**Cer 32:1;O2**

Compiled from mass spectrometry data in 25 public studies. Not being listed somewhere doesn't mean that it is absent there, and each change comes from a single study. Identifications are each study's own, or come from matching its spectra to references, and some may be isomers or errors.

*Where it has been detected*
  blood plasma (Homo sapiens)  7 studies
  blood serum (Homo sapiens)  2 studies
  basal ganglia (Mus musculus)  2 studies
  cerebellum (Mus musculus)  2 studies
  cerebral cortex (Mus musculus)  2 studies
  hippocampus (Mus musculus)  2 studies
  hypothalamus (Mus musculus)  2 studies
  midbrain (Mus musculus)  2 studies
  olfactory bulb (Mus musculus)  2 studies
  thalamus (Mus musculus)  2 studies
  duodenum (Canis lupus familiaris)  1 study
  ileum (Canis lupus familiaris)  1 study
  colon (Canis lupus familiaris)  1 study
  rectum (Canis lupus familiaris)  1 study
  MDA-MB-468 cells (Homo sapiens)  1 study
  kidney (Homo sapiens)  1 study
  K562 cells (Homo sapiens)  1 study
  tongue (Homo sapiens)  1 study
  subcutaneous adipose tissue (Homo sapiens)  1 study
  visceral adipose tissue (Homo sapiens)  1 study
  jejunum lumen (Homo sapiens)  1 study
  liver (Homo sapiens)  1 study
  umbilical cord blood plasma (Homo sapiens)  1 study
  cord blood plasma (Homo sapiens)  1 study
  juvenile whole animal (Metacarcinus magister)  1 study
  cecal contents (Mus musculus)  1 study
  feces (Mus musculus)  1 study
  medulla (Mus musculus)  1 study
  pons (Mus musculus)  1 study
  lung airways (Mus musculus)  1 study
  heart (Mus musculus)  1 study
  blood plasma (Rattus norvegicus)  1 study

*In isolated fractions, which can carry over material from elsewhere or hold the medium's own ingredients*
  culture medium (Cricetulus griseus)  1 study

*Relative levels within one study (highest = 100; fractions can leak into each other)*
  Mus musculus: cerebellum 100, hypothalamus 89, hippocampus 79, midbrain 57, down to pons 1

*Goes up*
  1000 nM methotrexate (24 h) vs vehicle, in human K562 cells: 1.7-fold (n=10)
  370 µM homocysteine for 8 h vs 100 µM methionine at 0 h, in human MDA-MB-468 breast cancer cells: 1.9-fold (n=3)
  370 µM homocysteine for 24 h vs 100 µM methionine at 0 h, in human MDA-MB-468 breast cancer cells: 1.7-fold (n=4)
  oral squamous cell carcinoma vs healthy contralateral tongue tissue, in tongue epithelial tissue of oral cancer patients: 2.2-fold (n=10)
  obese vs lean, visceral depot, in visceral white adipose tissue pools from humans: 1.8-fold (n=3)

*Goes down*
  16 weeks vs 3 weeks old, in cerebellum of male and female C57BL/6NCrl mice: 4.2-fold (n=16)
  16 weeks vs 3 weeks old, in cerebral cortex of male and female C57BL/6NCrl mice: 2.3-fold (n=16)

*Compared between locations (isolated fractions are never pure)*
  cerebellum vs cerebral cortex, both 16 weeks old, in Mus musculus: 2.6-fold lower (n=16)
  cord blood vs first trimester maternal plasma, in Homo sapiens: 1.5-fold lower (n=44)